**Small molecules in human serous cystadenoma pancreatic cyst fluid (LC-MS, negative mode)**

Fluid was drawn by syringe from pancreatic cysts removed at surgery and diagnosed as serous cystadenoma, a usually benign, non-mucinous cystic tumour of the pancreas. Untargeted reversed-phase LC-MS in negative ion mode was used to survey small molecules, within a broader effort to find cyst-fluid markers that separate the cyst types.

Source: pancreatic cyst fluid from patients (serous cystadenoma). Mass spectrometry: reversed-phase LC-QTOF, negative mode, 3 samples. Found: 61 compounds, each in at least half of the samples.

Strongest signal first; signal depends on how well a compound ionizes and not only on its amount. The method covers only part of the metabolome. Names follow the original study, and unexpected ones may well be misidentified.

metabolite	seen in
Oleic acid	3/3
Uric acid	3/3
Linoleic acid	3/3
Pyroglutamic acid	3/3
Arachidonic acid	3/3
Palmitic acid	3/3
Stearic acid	3/3
Citric acid	3/3
Phenylalanine	3/3
Tryptophan	3/3
Palmitoleic acid	3/3
Isocitric acid	2/3
Docosahexaenoic acid	3/3
Hyodeoxycholic acid	3/3
Succinic acid	3/3
2-Hydroxy-3-methylbutyric acid	3/3
Tyrosine	3/3
Hippuric acid	3/3
Myristic acid	3/3
2-Hydroxyisobutyric acid	3/3
Dehydroepiandrosterone sulfate	3/3
FA 20:1	3/3
Uridine	2/3
Isoleucine	2/3
N-Acetylalanine	3/3
3-(4-Hydroxyphenyl)lactic acid	3/3
Heptadecanoic acid	3/3
LPE 18:0	3/3
Glutamic acid	2/3
Glycocholic acid	3/3
N-Acetylmethionine	3/3
Xanthine	2/3
Adipic acid	3/3
Suberic acid	3/3
N-Acetylglycine	2/3
Lauric acid	3/3
Pantothenic acid	3/3
Gluconic acid	2/3
Histidine	2/3
Myristoleic acid	3/3
Phytanic acid	3/3
Glutamine	2/3
Arachidic acid	3/3
Sebacic acid	3/3
Lignoceric acid	3/3
Deoxycholic acid	2/3
IDP	2/3
Nervonic acid	3/3
Erucic acid	3/3
N-Acetylaspartic acid	2/3
Cholic acid	2/3
Citrulline	2/3
Geranylgeranyl diphosphate	2/3
Behenic acid	3/3
N-Acetylleucine	2/3
3-Hydroxy-3-methylglutaric acid	2/3
Kynurenine	2/3
5-Hydroxytryptophan	2/3
IMP	2/3
N-Acetylneuraminic acid	3/3
Hexacosanoic acid	2/3

Free long-chain fatty acids lead the list, with oleic, linoleic, palmitic, stearic and arachidonic acids all near the top alongside uric acid. Bile acids such as glycocholic and deoxycholic acid are also detected.